Title: Oryza sativa Nucleosome assembly protein 1;2 (NAP1;2)

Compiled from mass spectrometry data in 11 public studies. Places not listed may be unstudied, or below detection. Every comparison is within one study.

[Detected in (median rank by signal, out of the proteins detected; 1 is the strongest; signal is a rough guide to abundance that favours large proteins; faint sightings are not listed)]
  seed	rank 790 of 6000 (1 study)
  shoot	rank 720 of 4300 (1 study)
  cultured cells	rank 550 of 1900 (1 study)
  shoot (Oryza sativa with Rhizoctonia solani)	rank 820 of 4300 (1 study)
  leaf	rank 1600 of 6200 (7 studies, 400 to 3200)
  anther	rank 1100 of 2000 (1 study)
  leaf (Oryza sativa with Magnaporthe oryzae)	rank 1300 of 2300 (1 study)

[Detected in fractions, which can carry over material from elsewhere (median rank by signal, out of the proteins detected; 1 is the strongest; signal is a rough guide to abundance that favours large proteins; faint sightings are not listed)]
  mature grain, starch granules	rank 360 of 1200 (1 study)
  shoot, extracellular vesicles (Oryza sativa with Rhizoctonia solani)	rank 620 of 3300 (1 study)
  shoot, extracellular vesicles	rank 780 of 3900 (1 study)

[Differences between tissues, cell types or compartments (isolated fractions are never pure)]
  Oryza sativa | seed vs leaf | 2.8-fold higher (n=3)